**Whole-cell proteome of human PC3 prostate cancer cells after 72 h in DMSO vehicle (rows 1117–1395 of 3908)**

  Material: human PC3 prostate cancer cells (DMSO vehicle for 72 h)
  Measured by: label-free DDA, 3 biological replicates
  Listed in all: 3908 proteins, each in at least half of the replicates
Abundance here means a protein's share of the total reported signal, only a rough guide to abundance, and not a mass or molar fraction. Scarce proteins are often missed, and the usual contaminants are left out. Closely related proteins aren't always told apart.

1117. USP39, Ubiquitin carboxyl-terminal hydrolase 39: 120 ppm
1118. KDM1A, Lysine-specific histone demethylase 1A: 120 ppm
1119. FDXR, NADPH:adrenodoxin oxidoreductase, mitochondrial: 120 ppm
1120. MRPS27, Small ribosomal subunit protein mS27: 110 ppm
1121. PRPF4, U4/U6 small nuclear ribonucleoprotein Prp4: 110 ppm
1122. STAT1, Signal transducer and activator of transcription 1-alpha/beta: 110 ppm
1123. GBE1, 1,4-alpha-glucan-branching enzyme: 110 ppm
1124. SF1, Splicing factor 1: 110 ppm
1125. SF3A1, Splicing factor 3A subunit 1: 110 ppm
1126. CKAP5, Cytoskeleton-associated protein 5: 110 ppm
1127. ATP6V1B2, V-type proton ATPase subunit B, brain isoform: 110 ppm
1128. ADSS2, Adenylosuccinate synthetase isozyme 2: 110 ppm
1129. GNL3, Guanine nucleotide-binding protein-like 3: 110 ppm
1130. PMPCB, Mitochondrial-processing peptidase subunit beta: 110 ppm
1131. TTC1, Tetratricopeptide repeat protein 1: 110 ppm
1132. RPP30, Ribonuclease P protein subunit p30: 110 ppm
1133. CPOX, Oxygen-dependent coproporphyrinogen-III oxidase, mitochondrial: 110 ppm
1134. GNS, N-acetylglucosamine-6-sulfatase: 110 ppm
1135. SURF4, Surfeit locus protein 4: 110 ppm
1136. SUCLG2, Succinate--CoA ligase [GDP-forming] subunit beta, mitochondrial: 110 ppm
1137. CRIP2, Cysteine-rich protein 2: 110 ppm
1138. CPSF1, Cleavage and polyadenylation specificity factor subunit 1: 110 ppm
1139. CHORDC1, Cysteine and histidine-rich domain-containing protein 1: 110 ppm
1140. EIF4H, Eukaryotic translation initiation factor 4H: 110 ppm
1141. TXLNA, Alpha-taxilin: 110 ppm
1142. PPAT, Amidophosphoribosyltransferase: 110 ppm
1143. PPID, Peptidyl-prolyl cis-trans isomerase D: 110 ppm
1144. AP3B1, AP-3 complex subunit beta-1: 110 ppm
1145. MEMO1, Protein MEMO1: 110 ppm
1146. PSMD9, 26S proteasome non-ATPase regulatory subunit 9: 110 ppm
1147. HDGF, Hepatoma-derived growth factor: 110 ppm
1148. CTSB, Cathepsin B: 110 ppm
1149. RHEB, GTP-binding protein Rheb: 110 ppm
1150. RFC5, Replication factor C subunit 5: 110 ppm
1151. MRPL17, Large ribosomal subunit protein bL17m: 110 ppm
1152. FAM162A, Protein FAM162A: 110 ppm
1153. CDK11B, Cyclin-dependent kinase 11B: 110 ppm
1154. NENF, Neudesin: 110 ppm
1155. ACTL6A, Actin-like protein 6A: 110 ppm
1156. SMARCC2, SWI/SNF complex subunit SMARCC2: 110 ppm
1157. ACADM, Medium-chain specific acyl-CoA dehydrogenase, mitochondrial: 110 ppm
1158. TP53BP1, TP53-binding protein 1: 110 ppm
1159. MBOAT7, Membrane-bound acylglycerophosphatidylinositol O-acyltransferase MBOAT7: 110 ppm
1160. RHOA, Transforming protein RhoA: 110 ppm
1161. DNAJA2, DnaJ homolog subfamily A member 2: 110 ppm
1162. CARM1, Histone-arginine methyltransferase CARM1: 110 ppm
1163. CMBL, Carboxymethylenebutenolidase homolog: 110 ppm
1164. DDAH1, N(G),N(G)-dimethylarginine dimethylaminohydrolase 1: 110 ppm
1165. ATP5MG, ATP synthase F(0) complex subunit g, mitochondrial: 110 ppm
1166. UBE2Z, Ubiquitin-conjugating enzyme E2 Z: 110 ppm
1167. ENAH, Protein enabled homolog: 110 ppm
1168. TIA1, Cytotoxic granule associated RNA binding protein TIA1: 110 ppm
1169. CISD2, CDGSH iron-sulfur domain-containing protein 2: 110 ppm
1170. NCAPD2, Condensin complex subunit 1: 110 ppm
1171. MYG1, MYG1 exonuclease: 110 ppm
1172. SNRNP40, U5 small nuclear ribonucleoprotein 40 kDa protein: 110 ppm
1173. LACTB2, Endoribonuclease LACTB2: 110 ppm
1174. SRSF6, Serine/arginine-rich splicing factor 6: 110 ppm
1175. CTTN, Src substrate cortactin: 110 ppm
1176. FAM98B, Protein FAM98B: 110 ppm
1177. HIBADH, 3-hydroxyisobutyrate dehydrogenase, mitochondrial: 110 ppm
1178. ATP6V1C1, V-type proton ATPase subunit C 1: 110 ppm
1179. NDRG3, Protein NDRG3: 110 ppm
1180. HLA-A, HLA class I histocompatibility antigen, A alpha chain: 110 ppm
1181. NCKAP1, Nck-associated protein 1: 100 ppm
1182. PLOD1, Procollagen-lysine,2-oxoglutarate 5-dioxygenase 1: 100 ppm
1183. MBNL1, Muscleblind-like protein 1: 100 ppm
1184. NOP58, Nucleolar protein 58: 100 ppm
1185. IDE, Insulin-degrading enzyme: 100 ppm
1186. TBRG4, FAST kinase domain-containing protein 4: 100 ppm
1187. NIPSNAP1, Protein NipSnap homolog 1: 100 ppm
1188. DDX27, Probable ATP-dependent RNA helicase DDX27: 100 ppm
1189. RAB3GAP2, Rab3 GTPase-activating protein non-catalytic subunit: 100 ppm
1190. TMEM167A, Protein kish-A: 100 ppm
1191. RFC4, Replication factor C subunit 4: 100 ppm
1192. PDLIM5, PDZ and LIM domain protein 5: 100 ppm
1193. NSDHL, Sterol-4-alpha-carboxylate 3-dehydrogenase, decarboxylating: 100 ppm
1194. PPP6C, Serine/threonine-protein phosphatase 6 catalytic subunit: 100 ppm
1195. SLC39A7, Zinc transporter SLC39A7: 100 ppm
1196. S100A13, Protein S100-A13: 100 ppm
1197. NUDT5, ADP-sugar pyrophosphatase: 100 ppm
1198. MTCH1, Mitochondrial carrier homolog 1: 100 ppm
1199. ANPEP, Aminopeptidase N: 100 ppm
1200. FIP1L1, Pre-mRNA 3'-end-processing factor FIP1: 100 ppm
1201. EGFR, Epidermal growth factor receptor: 100 ppm
1202. RETSAT, All-trans-retinol 13,14-reductase: 100 ppm
1203. SEC63, Translocation protein SEC63 homolog: 100 ppm
1204. ACP1, Low molecular weight phosphotyrosine protein phosphatase: 100 ppm
1205. OGT, UDP-N-acetylglucosamine--peptide N-acetylglucosaminyltransferase 110 kDa subunit: 100 ppm
1206. NUP98, Nuclear pore complex protein Nup98-Nup96: 100 ppm
1207. UHRF1, E3 ubiquitin-protein ligase UHRF1: 100 ppm
1208. DDX23, Probable ATP-dependent RNA helicase DDX23: 100 ppm
1209. TMCO1, Calcium load-activated calcium channel: 100 ppm
1210. NOL9, Polynucleotide 5'-hydroxyl-kinase NOL9: 100 ppm
1211. COPS8, COP9 signalosome complex subunit 8: 100 ppm
1212. CIRBP, Cold-inducible RNA-binding protein: 100 ppm
1213. UQCR10, Cytochrome b-c1 complex subunit 9: 100 ppm
1214. CEP170, Centrosomal protein of 170 kDa: 100 ppm
1215. GLRX, Glutaredoxin-1: 100 ppm
1216. KANK2, KN motif and ankyrin repeat domain-containing protein 2: 100 ppm
1217. ACTBL2, Beta-actin-like protein 2: 100 ppm
1218. TRIP13, Pachytene checkpoint protein 2 homolog: 100 ppm
1219. EWSR1, RNA-binding protein EWS: 99 ppm
1220. NOP56, Nucleolar protein 56: 99 ppm
1221. ISOC2, Isochorismatase domain-containing protein 2: 99 ppm
1222. RPS6KA1, Ribosomal protein S6 kinase alpha-1: 99 ppm
1223. BANF1, Barrier-to-autointegration factor: 99 ppm
1224. STT3A, Dolichyl-diphosphooligosaccharide--protein glycosyltransferase subunit STT3A: 99 ppm
1225. MRPS22, Small ribosomal subunit protein mS22: 99 ppm
1226. DCPS, m7GpppX diphosphatase: 98 ppm
1227. RNF213, E3 ubiquitin-protein ligase RNF213: 98 ppm
1228. SEPTIN10, Septin-10: 98 ppm
1229. SKIC8, Superkiller complex protein 8: 98 ppm
1230. COX7A2, Cytochrome c oxidase subunit 7A2, mitochondrial: 98 ppm
1231. NDUFS2, NADH dehydrogenase [ubiquinone] iron-sulfur protein 2, mitochondrial: 98 ppm
1232. SRRM1, Serine/arginine repetitive matrix protein 1: 97 ppm
1233. AASDHPPT, L-aminoadipate-semialdehyde dehydrogenase-phosphopantetheinyl transferase: 97 ppm
1234. ZFPL1, Zinc finger protein-like 1: 97 ppm
1235. ALDH1B1, Aldehyde dehydrogenase X, mitochondrial: 97 ppm
1236. RAB21, Ras-related protein Rab-21: 97 ppm
1237. DDX54, ATP-dependent RNA helicase DDX54: 97 ppm
1238. NT5DC2, 5'-nucleotidase domain-containing protein 2: 96 ppm
1239. UNG, Uracil-DNA glycosylase: 96 ppm
1240. GSDMD, Gasdermin-D: 96 ppm
1241. CHERP, Calcium homeostasis endoplasmic reticulum protein: 96 ppm
1242. DHX36, ATP-dependent DNA/RNA helicase DHX36: 96 ppm
1243. AHCYL1, S-adenosylhomocysteine hydrolase-like protein 1: 95 ppm
1244. DIABLO, Diablo IAP-binding mitochondrial protein: 95 ppm
1245. CLUH, Clustered mitochondria protein homolog: 95 ppm
1246. RPA3, Replication protein A 14 kDa subunit: 95 ppm
1247. MPST, 3-mercaptopyruvate sulfurtransferase: 95 ppm
1248. CYB5R1, NADH-cytochrome b5 reductase 1: 95 ppm
1249. VKORC1L1, Vitamin K epoxide reductase complex subunit 1-like protein 1: 94 ppm
1250. RHOT2, Mitochondrial Rho GTPase 2: 94 ppm
1251. TBL1XR1, F-box-like/WD repeat-containing protein TBL1XR1: 94 ppm
1252. ABCD3, ATP-binding cassette sub-family D member 3: 93 ppm
1253. PPP4R1, Serine/threonine-protein phosphatase 4 regulatory subunit 1: 93 ppm
1254. G3BP2, Ras GTPase-activating protein-binding protein 2: 93 ppm
1255. DHRS7, Dehydrogenase/reductase SDR family member 7: 93 ppm
1256. CELF1, CUGBP Elav-like family member 1: 93 ppm
1257. RAB6A, Ras-related protein Rab-6A: 93 ppm
1258. CSNK1A1, Casein kinase I isoform alpha: 93 ppm
1259. PRPF31, U4/U6 small nuclear ribonucleoprotein Prp31: 92 ppm
1260. NELFA, Negative elongation factor A: 92 ppm
1261. TFAM, Transcription factor A, mitochondrial: 92 ppm
1262. SDHB, Succinate dehydrogenase [ubiquinone] iron-sulfur subunit, mitochondrial: 92 ppm
1263. SERBP1, SERPINE1 mRNA-binding protein 1: 91 ppm
1264. UMPS, Uridine 5'-monophosphate synthase: 91 ppm
1265. ADGRE5, Adhesion G protein-coupled receptor E5: 91 ppm
1266. EIF3G, Eukaryotic translation initiation factor 3 subunit G: 91 ppm
1267. STOML2, Stomatin-like protein 2, mitochondrial: 91 ppm
1268. LAS1L, Ribosomal biogenesis protein LAS1L: 91 ppm
1269. ARHGAP29, Rho GTPase-activating protein 29: 91 ppm
1270. GNA11, Guanine nucleotide-binding protein subunit alpha-11: 91 ppm
1271. PES1, Pescadillo homolog: 90 ppm
1272. NCBP1, Nuclear cap-binding protein subunit 1: 90 ppm
1273. HGH1, Protein HGH1 homolog: 90 ppm
1274. USP15, Ubiquitin carboxyl-terminal hydrolase 15: 90 ppm
1275. DRAP1, Dr1-associated corepressor: 90 ppm
1276. GRB2, Growth factor receptor-bound protein 2: 89 ppm
1277. TXNDC12, Thioredoxin domain-containing protein 12: 89 ppm
1278. DAD1, Dolichyl-diphosphooligosaccharide--protein glycosyltransferase subunit DAD1: 89 ppm
1279. UGP2, UTP--glucose-1-phosphate uridylyltransferase: 89 ppm
1280. CPSF7, Cleavage and polyadenylation specificity factor subunit 7: 89 ppm
1281. AHSA1, Activator of 90 kDa heat shock protein ATPase homolog 1: 89 ppm
1282. MSH2, DNA mismatch repair protein Msh2: 89 ppm
1283. TIMM9, Mitochondrial import inner membrane translocase subunit Tim9: 89 ppm
1284. ARF6, ADP-ribosylation factor 6: 88 ppm
1285. AP3D1, AP-3 complex subunit delta-1: 88 ppm
1286. MAT2B, Methionine adenosyltransferase 2 subunit beta: 88 ppm
1287. DDX47, Probable ATP-dependent RNA helicase DDX47: 88 ppm
1288. ATP1B1, Sodium/potassium-transporting ATPase subunit beta-1: 88 ppm
1289. EIF2AK2, Interferon-induced, double-stranded RNA-activated protein kinase: 88 ppm
1290. DHPS, Deoxyhypusine synthase: 88 ppm
1291. ABCF3, ATP-binding cassette sub-family F member 3: 88 ppm
1292. ACSF2, Medium-chain acyl-CoA ligase ACSF2, mitochondrial: 88 ppm
1293. RPL32, Large ribosomal subunit protein eL32: 88 ppm
1294. PFKM, ATP-dependent 6-phosphofructokinase, muscle type: 88 ppm
1295. CBR3, Carbonyl reductase [NADPH] 3: 87 ppm
1296. SQSTM1, Sequestosome-1: 87 ppm
1297. TES, Testin: 87 ppm
1298. RAB3D, Ras-related protein Rab-3D: 87 ppm
1299. CSTF3, Cleavage stimulation factor subunit 3: 87 ppm
1300. MAGOHB, Protein mago nashi homolog 2: 87 ppm
1301. HSDL2, Hydroxysteroid dehydrogenase-like protein 2: 87 ppm
1302. BPNT1, 3'(2'),5'-bisphosphate nucleotidase 1: 87 ppm
1303. METTL13, eEF1A lysine and N-terminal methyltransferase: 87 ppm
1304. TMED10, Transmembrane emp24 domain-containing protein 10: 87 ppm
1305. PYCR1, Pyrroline-5-carboxylate reductase 1, mitochondrial: 87 ppm
1306. CARS1, Cysteine--tRNA ligase, cytoplasmic: 87 ppm
1307. SNRNP70, U1 small nuclear ribonucleoprotein 70 kDa: 86 ppm
1308. POLR1B, DNA-directed RNA polymerase I subunit RPA2: 86 ppm
1309. SLC25A12, Electrogenic aspartate/glutamate antiporter SLC25A12, mitochondrial: 86 ppm
1310. ACO1, Cytoplasmic aconitate hydratase: 86 ppm
1311. PTCD3, Small ribosomal subunit protein mS39: 86 ppm
1312. SEC13, Protein SEC13 homolog: 86 ppm
1313. HEATR1, HEAT repeat-containing protein 1: 85 ppm
1314. MOB1B, MOB kinase activator 1B: 85 ppm
1315. FAM120A, Constitutive coactivator of PPAR-gamma-like protein 1: 85 ppm
1316. GSTK1, Glutathione S-transferase kappa 1: 85 ppm
1317. MSH6, DNA mismatch repair protein Msh6: 85 ppm
1318. ERP44, Endoplasmic reticulum resident protein 44: 85 ppm
1319. PPP1CA, Serine/threonine-protein phosphatase PP1-alpha catalytic subunit: 85 ppm
1320. EIF1AX, Eukaryotic translation initiation factor 1A, X-chromosomal: 85 ppm
1321. PIGT, GPI-anchor transamidase component PIGT: 85 ppm
1322. GEMIN5, Gem-associated protein 5: 85 ppm
1323. FTSJ3, pre-rRNA 2'-O-ribose RNA methyltransferase FTSJ3: 85 ppm
1324. PPM1G, Protein phosphatase 1G: 84 ppm
1325. GBF1, Golgi-specific brefeldin A-resistance guanine nucleotide exchange factor 1: 84 ppm
1326. TEX264, Testis-expressed protein 264: 84 ppm
1327. SERPINB9, Serpin B9: 84 ppm
1328. PRPSAP1, Phosphoribosyl pyrophosphate synthase-associated protein 1: 84 ppm
1329. CLNS1A, Methylosome subunit pICln: 84 ppm
1330. DDTL, D-dopachrome decarboxylase-like protein: 84 ppm
1331. FAM98A, Protein FAM98A: 84 ppm
1332. AP1M1, AP-1 complex subunit mu-1: 84 ppm
1333. SAE1, SUMO-activating enzyme subunit 1: 84 ppm
1334. UROD, Uroporphyrinogen decarboxylase: 83 ppm
1335. TMEM214, Transmembrane protein 214: 83 ppm
1336. MIPEP, Mitochondrial intermediate peptidase: 83 ppm
1337. NANS, N-acetylneuraminate-9-phosphate synthase: 83 ppm
1338. NXF1, Nuclear RNA export factor 1: 83 ppm
1339. ELP1, Elongator complex protein 1: 83 ppm
1340. RAB8A, Ras-related protein Rab-8A: 82 ppm
1341. MTAP, S-methyl-5'-thioadenosine phosphorylase: 82 ppm
1342. NCLN, BOS complex subunit NCLN: 82 ppm
1343. OCIAD1, OCIA domain-containing protein 1: 82 ppm
1344. LSM7, U6 snRNA-associated Sm-like protein LSm7: 82 ppm
1345. NDUFA3, NADH dehydrogenase [ubiquinone] 1 alpha subcomplex subunit 3: 82 ppm
1346. RPS28, Small ribosomal subunit protein eS28: 82 ppm
1347. ANKFY1, Rabankyrin-5: 82 ppm
1348. ECH1, Delta(3,5)-Delta(2,4)-dienoyl-CoA isomerase, mitochondrial: 82 ppm
1349. COX5A, Cytochrome c oxidase subunit 5A, mitochondrial: 82 ppm
1350. PGM5, Phosphoglucomutase-like protein 5: 82 ppm
1351. H1-0, Histone H1.0: 81 ppm
1352. GALK1, Galactokinase: 81 ppm
1353. TIMMDC1, Complex I assembly factor TIMMDC1, mitochondrial: 81 ppm
1354. XPO7, Exportin-7: 81 ppm
1355. ECPAS, Proteasome adapter and scaffold protein ECM29: 81 ppm
1356. CCDC6, Coiled-coil domain-containing protein 6: 81 ppm
1357. STAG2, Cohesin subunit SA-2: 81 ppm
1358. COPS4, COP9 signalosome complex subunit 4: 81 ppm
1359. WBP11, WW domain-binding protein 11: 81 ppm
1360. MKI67, Proliferation marker protein Ki-67: 81 ppm
1361. STK24, Serine/threonine-protein kinase 24: 80 ppm
1362. UFL1, E3 UFM1-protein ligase 1: 80 ppm
1363. GLOD4, Glyoxalase domain-containing protein 4: 80 ppm
1364. PTPN23, Tyrosine-protein phosphatase non-receptor type 23: 80 ppm
1365. SPR, Sepiapterin reductase: 80 ppm
1366. DRG2, Developmentally-regulated GTP-binding protein 2: 80 ppm
1367. PRKAG1, 5'-AMP-activated protein kinase subunit gamma-1: 80 ppm
1368. H2BC11, Histone H2B type 1-J: 80 ppm
1369. TMEM205, Transmembrane protein 205: 80 ppm
1370. PLBD2, Putative phospholipase B-like 2: 79 ppm
1371. SDHC, Succinate dehydrogenase cytochrome b560 subunit, mitochondrial: 79 ppm
1372. LANCL1, Glutathione S-transferase LANCL1: 79 ppm
1373. UQCRFS1, Cytochrome b-c1 complex subunit Rieske, mitochondrial: 79 ppm
1374. ARPC5L, Actin-related protein 2/3 complex subunit 5-like protein: 79 ppm
1375. NIPSNAP2, Protein NipSnap homolog 2: 79 ppm
1376. LCLAT1, Lysocardiolipin acyltransferase 1: 79 ppm
1377. GMPPA, Mannose-1-phosphate guanylyltransferase regulatory subunit alpha: 78 ppm
1378. SRPK1, SRSF protein kinase 1: 78 ppm
1379. TM9SF2, Transmembrane 9 superfamily member 2: 78 ppm
1380. SF3B4, Splicing factor 3B subunit 4: 78 ppm
1381. AIMP1, Aminoacyl tRNA synthase complex-interacting multifunctional protein 1: 78 ppm
1382. HLTF, Helicase-like transcription factor: 78 ppm
1383. FUBP3, Far upstream element-binding protein 3: 78 ppm
1384. GGH, Gamma-glutamyl hydrolase: 78 ppm
1385. DDX19B, ATP-dependent RNA helicase DDX19B: 78 ppm
1386. SLC25A22, Mitochondrial glutamate carrier 1: 77 ppm
1387. GRHPR, Glyoxylate reductase/hydroxypyruvate reductase: 77 ppm
1388. HDAC2, Histone deacetylase 2: 77 ppm
1389. VASP, Vasodilator-stimulated phosphoprotein: 77 ppm
1390. SLC16A1, Monocarboxylate transporter 1: 77 ppm
1391. ATP5MF, ATP synthase F(0) complex subunit f, mitochondrial: 77 ppm
1392. OSBP, Oxysterol-binding protein 1: 76 ppm
1393. PPME1, Protein phosphatase methylesterase 1: 76 ppm
1394. SEC16A, Protein transport protein Sec16A: 76 ppm
1395. EIF2B5, Translation initiation factor eIF2B subunit epsilon: 76 ppm